Prohibitin (LOC100791896) in Glycine max

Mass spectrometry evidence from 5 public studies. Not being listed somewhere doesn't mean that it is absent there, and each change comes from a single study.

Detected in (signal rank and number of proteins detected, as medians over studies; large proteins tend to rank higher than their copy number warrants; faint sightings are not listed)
- radicle: no. 440 of 3100 (1 study)
- leaf: no. 1100 of 4500 (2 studies, 680 to 1600)
- alternative protein food: no. 1600 of 4300 (1 study)
- root: no. 2200 of 5500 (1 study)

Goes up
- flooding (2 days) vs non-flooded, in wild type [roots including hypocotyl of 4-day-old soybean seedlings, cultivar Enrei]: 2-fold (n=3)